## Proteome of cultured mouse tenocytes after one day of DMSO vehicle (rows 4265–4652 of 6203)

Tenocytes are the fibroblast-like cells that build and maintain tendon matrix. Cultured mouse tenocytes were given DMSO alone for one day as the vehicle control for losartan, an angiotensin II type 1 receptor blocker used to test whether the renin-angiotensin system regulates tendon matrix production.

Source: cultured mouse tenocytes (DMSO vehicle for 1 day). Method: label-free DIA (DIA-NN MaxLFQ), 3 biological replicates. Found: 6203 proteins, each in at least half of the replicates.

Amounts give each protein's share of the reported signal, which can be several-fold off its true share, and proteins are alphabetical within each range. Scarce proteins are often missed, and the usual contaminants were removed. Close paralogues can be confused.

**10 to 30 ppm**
{"Symbol": "Aasdhppt", "Accession": "Q9CQF6"}
{"Symbol": "Abcb7", "Accession": "Q61102"}
{"Symbol": "Abhd6", "Accession": "Q8R2Y0"}
{"Symbol": "Acad11", "Accession": "Q80XL6"}
{"Symbol": "Ace", "Accession": "P09470"}
{"Symbol": "Actr8", "Accession": "Q8R2S9"}
{"Symbol": "Adamtsl4", "Accession": "Q80T21"}
{"Symbol": "Adi1", "Accession": "Q99JT9"}
{"Symbol": "Aff4", "Accession": "Q9ESC8"}
{"Symbol": "Aftph", "Accession": "Q80WT5"}
{"Symbol": "Akap10", "Accession": "O88845"}
{"Symbol": "Akap8l", "Accession": "Q9R0L7"}
{"Symbol": "Akr1c18", "Accession": "Q8K023"}
{"Symbol": "Alad", "Accession": "P10518"}
{"Symbol": "Aldh1a7", "Accession": "O35945"}
{"Symbol": "Alg9", "Accession": "Q8VDI9"}
{"Symbol": "Angel2", "Accession": "Q8K1C0"}
{"Symbol": "Anks3", "Accession": "Q9CZK6"}
{"Symbol": "Arfrp1", "Accession": "Q8BXL7"}
{"Symbol": "Arhgap21", "Accession": "Q6DFV3"}
{"Symbol": "Arhgap23", "Accession": "Q69ZH9"}
{"Symbol": "Arhgef6", "Accession": "Q8K4I3"}
{"Symbol": "Arid2", "Accession": "E9Q7E2"}
{"Symbol": "Arid5b", "Accession": "Q8BM75"}
{"Symbol": "Arl14ep", "Accession": "Q8BIX3"}
{"Symbol": "Arl6", "Accession": "O88848"}
{"Symbol": "Arl6ip4", "Accession": "Q9JM93"}
{"Symbol": "Armc6", "Accession": "Q8BNU0"}
{"Symbol": "Armh3", "Accession": "Q6PD19"}
{"Symbol": "Armt1", "Accession": "A6H630"}
{"Symbol": "Atg5", "Accession": "Q99J83"}
{"Symbol": "Atl1", "Accession": "Q8BH66"}
{"Symbol": "Atp13a3", "Accession": "Q5XF89"}
{"Symbol": "Atp5pf", "Accession": "P97450"}
{"Symbol": "Atp6ap2", "Accession": "Q9CYN9"}
{"Symbol": "Atp6v0a2", "Accession": "P15920"}
{"Symbol": "Atp9b", "Accession": "P98195"}
{"Symbol": "Avl9", "Accession": "Q80U56"}
{"Symbol": "B3galt6", "Accession": "Q91Z92"}
{"Symbol": "B4galt1", "Accession": "P15535"}
{"Symbol": "B4galt7", "Accession": "Q8R087"}
{"Symbol": "B4gat1", "Accession": "Q8BWP8"}
{"Symbol": "Bckdha", "Accession": "P50136"}
{"Symbol": "Bcl2l1", "Accession": "Q64373"}
{"Symbol": "Bet1l", "Accession": "O35153"}
{"Symbol": "Bhmt", "Accession": "O35490"}
{"Symbol": "Bicc1", "Accession": "Q99MQ1"}
{"Symbol": "Bloc1s6", "Accession": "Q9R0C0"}
{"Symbol": "Brap", "Accession": "Q99MP8"}
{"Symbol": "Caap1", "Accession": "Q8VDY9"}
{"Symbol": "Camsap2", "Accession": "Q8C1B1"}
{"Symbol": "Ccdc186", "Accession": "Q8C9S4"}
{"Symbol": "Ccdc9b", "Accession": "A3KGF9"}
{"Symbol": "Ccny", "Accession": "Q8BGU5"}
{"Symbol": "Cdc42ep4", "Accession": "Q9JM96"}
{"Symbol": "Cdh13", "Accession": "Q9WTR5"}
{"Symbol": "Cdk13", "Accession": "Q69ZA1"}
{"Symbol": "Cdr2", "Accession": "P97817"}
{"Symbol": "Cds2", "Accession": "Q99L43"}
{"Symbol": "Cemip2", "Accession": "Q5FWI3"}
{"Symbol": "Cenph", "Accession": "Q9QYM8"}
{"Symbol": "Cfap36", "Accession": "Q8C6E0"}
{"Symbol": "Chaf1a", "Accession": "Q9QWF0"}
{"Symbol": "Chd2", "Accession": "E9PZM4"}
{"Symbol": "Chid1", "Accession": "Q922Q9"}
{"Symbol": "Chkb", "Accession": "O55229"}
{"Symbol": "Chmp5", "Accession": "Q9D7S9"}
{"Symbol": "Chst14", "Accession": "Q80V53"}
{"Symbol": "Chtop", "Accession": "Q9CY57"}
{"Symbol": "Chuk", "Accession": "Q60680"}
{"Symbol": "Ciapin1", "Accession": "Q8WTY4"}
{"Symbol": "Clcn5", "Accession": "Q9WVD4"}
{"Symbol": "Clpp", "Accession": "O88696"}
{"Symbol": "Cmss1", "Accession": "Q9CZT6"}
{"Symbol": "Cmtm4", "Accession": "Q8CJ61"}
{"Symbol": "Cnnm3", "Accession": "Q32NY4"}
{"Symbol": "Cnnm4", "Accession": "Q69ZF7"}
{"Symbol": "Cnot11", "Accession": "Q9CWN7"}
{"Symbol": "Cnot2", "Accession": "Q8C5L3"}
{"Symbol": "Col8a1", "Accession": "Q00780"}
{"Symbol": "Commd10", "Accession": "Q8JZY2"}
{"Symbol": "Commd4", "Accession": "Q9CQ02"}
{"Symbol": "Coq8b", "Accession": "Q566J8"}
{"Symbol": "Coro1a", "Accession": "O89053"}
{"Symbol": "Crbn", "Accession": "Q8C7D2"}
{"Symbol": "Crebbp", "Accession": "P45481"}
{"Symbol": "Csgalnact2", "Accession": "Q8C1F4"}
{"Symbol": "Ctnnal1", "Accession": "O88327"}
{"Symbol": "Ctsh", "Accession": "P49935"}
{"Symbol": "Custos", "Accession": "Q3UY34"}
{"Symbol": "Cwc27", "Accession": "Q3TKY6"}
{"Symbol": "Cyld", "Accession": "Q80TQ2"}
{"Symbol": "D8Ertd738e", "Accession": "Q8R1F0"}
{"Symbol": "Dab2ip", "Accession": "Q3UHC7"}
{"Symbol": "Dars2", "Accession": "Q8BIP0"}
{"Symbol": "Dbr1", "Accession": "Q923B1"}
{"Symbol": "Ddah2", "Accession": "Q99LD8"}
{"Symbol": "Ddx31", "Accession": "Q6NZQ2"}
{"Symbol": "Dennd2b", "Accession": "Q924W7"}
{"Symbol": "Derl2", "Accession": "Q8BNI4"}
{"Symbol": "Dhx33", "Accession": "Q80VY9"}
{"Symbol": "Dhx34", "Accession": "Q9DBV3"}
{"Symbol": "Dhx57", "Accession": "Q6P5D3"}
{"Symbol": "Dis3l", "Accession": "Q8C0S1"}
{"Symbol": "Dnajb2", "Accession": "Q9QYI5"}
{"Symbol": "Dpm3", "Accession": "Q9D1Q4"}
{"Symbol": "Dtd2", "Accession": "Q8BHA3"}
{"Symbol": "Dync2li1", "Accession": "Q8K0T2"}
{"Symbol": "Dzip3", "Accession": "Q7TPV2"}
{"Symbol": "Ears2", "Accession": "Q9CXJ1"}
{"Symbol": "Ecd", "Accession": "Q9CS74"}
{"Symbol": "Edil3", "Accession": "O35474"}
{"Symbol": "Eed", "Accession": "Q921E6"}
{"Symbol": "Efnb1", "Accession": "P52795"}
{"Symbol": "Ehbp1", "Accession": "Q69ZW3"}
{"Symbol": "Ehmt1", "Accession": "Q5DW34"}
{"Symbol": "Ehmt2", "Accession": "Q9Z148"}
{"Symbol": "Eif2b2", "Accession": "Q99LD9"}
{"Symbol": "Elmod2", "Accession": "Q8BGF6"}
{"Symbol": "Epb41", "Accession": "P48193"}
{"Symbol": "Epg5", "Accession": "Q80TA9"}
{"Symbol": "Ephb2", "Accession": "P54763"}
{"Symbol": "Ercc3", "Accession": "P49135"}
{"Symbol": "Ercc4", "Accession": "Q9QZD4"}
{"Symbol": "Etnk1", "Accession": "Q9D4V0"}
{"Symbol": "Evi5", "Accession": "P97366"}
{"Symbol": "Evl", "Accession": "P70429"}
{"Symbol": "Exosc4", "Accession": "Q921I9"}
{"Symbol": "Exosc7", "Accession": "Q9D0M0"}
{"Symbol": "Fbxo22", "Accession": "Q78JE5"}
{"Symbol": "Fchsd2", "Accession": "Q3USJ8"}
{"Symbol": "Fem1b", "Accession": "Q9Z2G0"}
{"Symbol": "Fgf7", "Accession": "P36363"}
{"Symbol": "Fggy", "Accession": "A2AJL3"}
{"Symbol": "Fmn1", "Accession": "Q05860"}
{"Symbol": "Fmnl2", "Accession": "A2APV2"}
{"Symbol": "Focad", "Accession": "A2AKG8"}
{"Symbol": "Frmd6", "Accession": "Q8C0V9"}
{"Symbol": "Fut8", "Accession": "Q9WTS2"}
{"Symbol": "Galnt10", "Accession": "Q6P9S7"}
{"Symbol": "Gas1", "Accession": "Q01721"}
{"Symbol": "Gatm", "Accession": "Q9D964"}
{"Symbol": "Gdap1", "Accession": "O88741"}
{"Symbol": "Gemin6", "Accession": "Q9CX53"}
{"Symbol": "Gen1", "Accession": "Q8BMI4"}
{"Symbol": "Gga3", "Accession": "Q8BMI3"}
{"Symbol": "Ghdc", "Accession": "Q99J23"}
{"Symbol": "Gk", "Accession": "Q64516"}
{"Symbol": "Golga7", "Accession": "Q91W53"}
{"Symbol": "Gpn1", "Accession": "Q8VCE2"}
{"Symbol": "Gpr108", "Accession": "Q91WD0"}
{"Symbol": "Gpx1", "Accession": "P11352"}
{"Symbol": "Grk6", "Accession": "O70293"}
{"Symbol": "Gtf3c5", "Accession": "Q8R2T8"}
{"Symbol": "Haus4", "Accession": "Q8BFT2"}
{"Symbol": "Hdac3", "Accession": "O88895"}
{"Symbol": "Heatr6", "Accession": "Q6P1G0"}
{"Symbol": "Helb", "Accession": "Q6NVF4"}
{"Symbol": "Hmgcl", "Accession": "P38060"}
{"Symbol": "Hps1", "Accession": "O08983"}
{"Symbol": "Hs6st2", "Accession": "Q80UW0"}
{"Symbol": "Hspa12a", "Accession": "Q8K0U4"}
{"Symbol": "Ift122", "Accession": "Q6NWV3"}
{"Symbol": "Ift140", "Accession": "E9PY46"}
{"Symbol": "Ift74", "Accession": "Q8BKE9"}
{"Symbol": "Ift88", "Accession": "Q61371"}
{"Symbol": "Igf2", "Accession": "P09535"}
{"Symbol": "Ints14", "Accession": "Q8R3P6"}
{"Symbol": "Ints9", "Accession": "Q8K114"}
{"Symbol": "Irs1", "Accession": "P35569"}
{"Symbol": "Iscu", "Accession": "Q9D7P6"}
{"Symbol": "Itgbl1", "Accession": "Q8VDV0"}
{"Symbol": "Jcad", "Accession": "Q5DTX6"}
{"Symbol": "Jmy", "Accession": "Q9QXM1"}
{"Symbol": "Katnal1", "Accession": "Q8K0T4"}
{"Symbol": "Kdm2a", "Accession": "P59997"}
{"Symbol": "Kdm5b", "Accession": "Q80Y84"}
{"Symbol": "Kif20a", "Accession": "P97329"}
{"Symbol": "Kyat3", "Accession": "Q71RI9"}
{"Symbol": "Lama4", "Accession": "P97927"}
{"Symbol": "Lcat", "Accession": "P16301"}
{"Symbol": "Ldb3", "Accession": "Q9JKS4"}
{"Symbol": "Ldlrap1", "Accession": "Q8C142"}
{"Symbol": "Lrrc41", "Accession": "Q8K1C9"}
{"Symbol": "Lrrc57", "Accession": "Q9D1G5"}
{"Symbol": "Lrrc8d", "Accession": "Q8BGR2"}
{"Symbol": "Lrrk2", "Accession": "Q5S006"}
{"Symbol": "Manba", "Accession": "Q8K2I4"}
{"Symbol": "Map3k2", "Accession": "Q61083"}
{"Symbol": "Map3k3", "Accession": "Q61084"}
{"Symbol": "Map3k4", "Accession": "O08648"}
{"Symbol": "Mapkap1", "Accession": "Q8BKH7"}
{"Symbol": "Matn2", "Accession": "O08746"}
{"Symbol": "Mb21d2", "Accession": "Q8C525"}
{"Symbol": "Mdfic", "Accession": "Q8BX65"}
{"Symbol": "Med1", "Accession": "Q925J9"}
{"Symbol": "Med14", "Accession": "A2ABV5"}
{"Symbol": "Med6", "Accession": "Q921D4"}
{"Symbol": "Mef2d", "Accession": "Q63943"}
{"Symbol": "Men1", "Accession": "O88559"}
{"Symbol": "Mettl1", "Accession": "Q9Z120"}
{"Symbol": "Mettl13", "Accession": "Q91YR5"}
{"Symbol": "Mettl9", "Accession": "Q9EPL4"}
{"Symbol": "Mfsd10", "Accession": "Q9D2V8"}
{"Symbol": "Mid1", "Accession": "O70583"}
{"Symbol": "Mix23", "Accession": "Q8R3Q6"}
{"Symbol": "Mkln1", "Accession": "O89050"}
{"Symbol": "Mnat1", "Accession": "P51949"}
{"Symbol": "Mpc2", "Accession": "Q9D023"}
{"Symbol": "Mpdz", "Accession": "Q8VBX6"}
{"Symbol": "Mpp7", "Accession": "Q8BVD5"}
{"Symbol": "Mpst", "Accession": "Q99J99"}
{"Symbol": "Mrpl32", "Accession": "Q9DCI9"}
{"Symbol": "Mtcl2", "Accession": "E1U8D0"}
{"Symbol": "Mtg1", "Accession": "Q8R2R6"}
{"Symbol": "Mtm1", "Accession": "Q9Z2C5"}
{"Symbol": "Mtrr", "Accession": "Q8C1A3"}
{"Symbol": "Nars2", "Accession": "Q8BGV0"}
{"Symbol": "Nckipsd", "Accession": "Q9ESJ4"}
{"Symbol": "Ndufb4", "Accession": "Q9CQC7"}
{"Symbol": "Ndufs8", "Accession": "Q8K3J1"}
{"Symbol": "Nf2", "Accession": "P46662"}
{"Symbol": "Ngdn", "Accession": "Q9DB96"}
{"Symbol": "Nkiras2", "Accession": "Q9CR56"}
{"Symbol": "Nnmt", "Accession": "O55239"}
{"Symbol": "Noa1", "Accession": "Q9JJG9"}
{"Symbol": "Nop53", "Accession": "Q8BK35"}
{"Symbol": "Npr2", "Accession": "Q6VVW5"}
{"Symbol": "Nrbf2", "Accession": "Q8VCQ3"}
{"Symbol": "Nrm", "Accession": "Q8VC65"}
{"Symbol": "Nrn1", "Accession": "Q8CFV4"}
{"Symbol": "Nsmce3", "Accession": "Q9CPR8"}
{"Symbol": "Nsun5", "Accession": "Q8K4F6"}
{"Symbol": "Nt5c2", "Accession": "Q3V1L4"}
{"Symbol": "Nudt21", "Accession": "Q9CQF3"}
{"Symbol": "Oaf", "Accession": "Q8QZR4"}
{"Symbol": "Oma1", "Accession": "Q9D8H7"}
{"Symbol": "Opa3", "Accession": "Q505D7"}
{"Symbol": "Oplah", "Accession": "Q8K010"}
{"Symbol": "P4ha3", "Accession": "Q6W3F0"}
{"Symbol": "Pacs2", "Accession": "Q3V3Q7"}
{"Symbol": "Pank3", "Accession": "Q8R2W9"}
{"Symbol": "Pcdh19", "Accession": "Q80TF3"}
{"Symbol": "Pex11b", "Accession": "Q9Z210"}
{"Symbol": "Pex7", "Accession": "P97865"}
{"Symbol": "Pfdn5", "Accession": "Q9WU28"}
{"Symbol": "Pgls", "Accession": "Q9CQ60"}
{"Symbol": "Pgm2l1", "Accession": "Q8CAA7"}
{"Symbol": "Phaf1", "Accession": "Q922R1"}
{"Symbol": "Phkb", "Accession": "Q7TSH2"}
{"Symbol": "Phyhd1", "Accession": "Q9DB26"}
{"Symbol": "Pi15", "Accession": "Q8BS03"}
{"Symbol": "Plcb1", "Accession": "Q9Z1B3"}
{"Symbol": "Plcd3", "Accession": "Q8K2J0"}
{"Symbol": "Plekhg3", "Accession": "Q4VAC9"}
{"Symbol": "Plekhh2", "Accession": "Q8C115"}
{"Symbol": "Pnpla8", "Accession": "Q8K1N1"}
{"Symbol": "Polr1g", "Accession": "Q76KJ5"}
{"Symbol": "Polr3f", "Accession": "Q921X6"}
{"Symbol": "Ppox", "Accession": "P51175"}
{"Symbol": "Ppp1r13l", "Accession": "Q5I1X5"}
{"Symbol": "Ppp4r3b", "Accession": "Q922R5"}
{"Symbol": "Prim1", "Accession": "P20664"}
{"Symbol": "Prkg2", "Accession": "Q61410"}
{"Symbol": "Prmt9", "Accession": "Q3U3W5"}
{"Symbol": "Prps2", "Accession": "Q9CS42"}
{"Symbol": "Psd3", "Accession": "Q2PFD7"}
{"Symbol": "Psrc1", "Accession": "Q9D0P7"}
{"Symbol": "Pstk", "Accession": "Q8BP74"}
{"Symbol": "Ptk2b", "Accession": "Q9QVP9"}
{"Symbol": "Pxk", "Accession": "Q8BX57"}
{"Symbol": "Pxn", "Accession": "Q8VI36"}
{"Symbol": "Pycr3", "Accession": "Q9DCC4"}
{"Symbol": "Q3U6N9", "Accession": "Q3U6N9"}
{"Symbol": "Qtrt2", "Accession": "B8ZXI1"}
{"Symbol": "R3hdm2", "Accession": "Q80TM6"}
{"Symbol": "Rab13", "Accession": "Q9DD03"}
{"Symbol": "Rabgap1l", "Accession": "A6H6A9"}
{"Symbol": "Ralgapa1", "Accession": "Q6GYP7"}
{"Symbol": "Rassf1", "Accession": "Q99MK9"}
{"Symbol": "Rbbp6", "Accession": "P97868"}
{"Symbol": "Rbm33", "Accession": "Q9CXK9"}
{"Symbol": "Rbm7", "Accession": "Q9CQT2"}
{"Symbol": "Rcor1", "Accession": "Q8CFE3"}
{"Symbol": "Rfk", "Accession": "Q8CFV9"}
{"Symbol": "Rft1", "Accession": "Q8C3B8"}
{"Symbol": "Rftn2", "Accession": "Q8CHX7"}
{"Symbol": "Rgn", "Accession": "Q64374"}
{"Symbol": "Rimoc1", "Accession": "Q8BR90"}
{"Symbol": "Riok2", "Accession": "Q9CQS5"}
{"Symbol": "Rnf10", "Accession": "Q3UIW5"}
{"Symbol": "Robo1", "Accession": "O89026"}
{"Symbol": "Rpf1", "Accession": "Q7TND5"}
{"Symbol": "Rpp40", "Accession": "Q8R1F9"}
{"Symbol": "Rrp7a", "Accession": "Q9D1C9"}
{"Symbol": "Runx1", "Accession": "Q03347"}
{"Symbol": "Sap130", "Accession": "Q8BIH0"}
{"Symbol": "Sc5d", "Accession": "O88822"}
{"Symbol": "Scamp2", "Accession": "Q9ERN0"}
{"Symbol": "Scrn1", "Accession": "Q9CZC8"}
{"Symbol": "Selenon", "Accession": "D3Z2R5"}
{"Symbol": "Sephs1", "Accession": "Q8BH69"}
{"Symbol": "Sfswap", "Accession": "Q3USH5"}
{"Symbol": "Sgf29", "Accession": "Q9DA08"}
{"Symbol": "Sh3bp5l", "Accession": "Q99LH9"}
{"Symbol": "Shcbp1", "Accession": "Q9Z179"}
{"Symbol": "Shprh", "Accession": "Q7TPQ3"}
{"Symbol": "Sirt5", "Accession": "Q8K2C6"}
{"Symbol": "Slc12a9", "Accession": "Q99MR3"}
{"Symbol": "Slc25a15", "Accession": "Q9WVD5"}
{"Symbol": "Slc25a17", "Accession": "O70579"}
{"Symbol": "Slc30a1", "Accession": "Q60738"}
{"Symbol": "Slc30a5", "Accession": "Q8R4H9"}
{"Symbol": "Slc30a9", "Accession": "Q5IRJ6"}
{"Symbol": "Slc5a3", "Accession": "Q9JKZ2"}
{"Symbol": "Slc9a1", "Accession": "Q61165"}
{"Symbol": "Smg1", "Accession": "Q8BKX6"}
{"Symbol": "Smg8", "Accession": "Q8VE18"}
{"Symbol": "Smg9", "Accession": "Q9DB90"}
{"Symbol": "Snupn", "Accession": "Q80W37"}
{"Symbol": "Spin1", "Accession": "Q61142"}
{"Symbol": "Spout1", "Accession": "Q3UHX9"}
{"Symbol": "Srfbp1", "Accession": "Q9CZ91"}
{"Symbol": "Srgap3", "Accession": "Q812A2"}
{"Symbol": "Stam", "Accession": "P70297"}
{"Symbol": "Stat5a", "Accession": "P42230"}
{"Symbol": "Sumo2", "Accession": "P61957"}
{"Symbol": "Taok2", "Accession": "Q6ZQ29"}
{"Symbol": "Tax1bp3", "Accession": "Q9DBG9"}
{"Symbol": "Tbc1d22a", "Accession": "Q8R5A6"}
{"Symbol": "Tbc1d23", "Accession": "Q8K0F1"}
{"Symbol": "Tbc1d4", "Accession": "Q8BYJ6"}
{"Symbol": "Tbl1xr1", "Accession": "Q8BHJ5"}
{"Symbol": "Tbx15", "Accession": "O70306"}
{"Symbol": "Tdrd7", "Accession": "Q8K1H1"}
{"Symbol": "Tefm", "Accession": "Q5SSK3"}
{"Symbol": "Tgs1", "Accession": "Q923W1"}
{"Symbol": "Thoc6", "Accession": "Q5U4D9"}
{"Symbol": "Tmem167a", "Accession": "Q9CR64"}
{"Symbol": "Tmem259", "Accession": "Q8CIV2"}
{"Symbol": "Tnip1", "Accession": "Q9WUU8"}
{"Symbol": "Tnrc6a", "Accession": "Q3UHK8"}
{"Symbol": "Tns2", "Accession": "Q8CGB6"}
{"Symbol": "Tor1a", "Accession": "Q9ER39"}
{"Symbol": "Tor4a", "Accession": "Q8BH02"}
{"Symbol": "Tpcn2", "Accession": "Q8BWC0"}
{"Symbol": "Tpst2", "Accession": "O88856"}
{"Symbol": "Tram2", "Accession": "Q924Z5"}
{"Symbol": "Trim33", "Accession": "Q99PP7"}
{"Symbol": "Trim59", "Accession": "Q922Y2"}
{"Symbol": "Trmu", "Accession": "Q9DAT5"}
{"Symbol": "Trpm7", "Accession": "Q923J1"}
{"Symbol": "Tsc2", "Accession": "Q61037"}
{"Symbol": "Ttc1", "Accession": "Q91Z38"}
{"Symbol": "Ttc21b", "Accession": "Q0HA38"}
{"Symbol": "Ttc38", "Accession": "A3KMP2"}
{"Symbol": "Twsg1", "Accession": "Q9EP52"}
{"Symbol": "Txnl4a", "Accession": "P83877"}
{"Symbol": "Tyms", "Accession": "P07607"}
{"Symbol": "Ubxn7", "Accession": "Q6P5G6"}
{"Symbol": "Upp1", "Accession": "P52624"}
{"Symbol": "Uqcc2", "Accession": "Q9CQY6"}
{"Symbol": "Usp25", "Accession": "P57080"}
{"Symbol": "Usp3", "Accession": "Q91W36"}
{"Symbol": "Usp34", "Accession": "Q6ZQ93"}
{"Symbol": "Usp38", "Accession": "Q8BW70"}
{"Symbol": "Utp25", "Accession": "Q8BTT6"}
{"Symbol": "Vrk2", "Accession": "Q8BN21"}
{"Symbol": "Wac", "Accession": "Q924H7"}
{"Symbol": "Wasf1", "Accession": "Q8R5H6"}
{"Symbol": "Wdhd1", "Accession": "P59328"}
{"Symbol": "Wdr35", "Accession": "Q8BND3"}
{"Symbol": "Wdr7", "Accession": "Q920I9"}
{"Symbol": "Yif1a", "Accession": "Q91XB7"}
{"Symbol": "Ythdc2", "Accession": "B2RR83"}
{"Symbol": "Zbtb20", "Accession": "Q8K0L9"}
{"Symbol": "Zdhhc17", "Accession": "Q80TN5"}
{"Symbol": "Zdhhc5", "Accession": "Q8VDZ4"}
{"Symbol": "Zdhhc6", "Accession": "Q9CPV7"}
{"Symbol": "Zeb1", "Accession": "Q64318"}
{"Symbol": "Zfyve1", "Accession": "Q810J8"}
{"Symbol": "Zfyve21", "Accession": "Q8VCM3"}
{"Symbol": "Znf280c", "Accession": "Q6P3Y5"}
{"Symbol": "Znf281", "Accession": "Q99LI5"}
{"Symbol": "Znf330", "Accession": "Q922H9"}
{"Symbol": "Znf532", "Accession": "Q6NXK2"}
{"Symbol": "Znf598", "Accession": "Q80YR4"}
{"Symbol": "Znfx1", "Accession": "Q8R151"}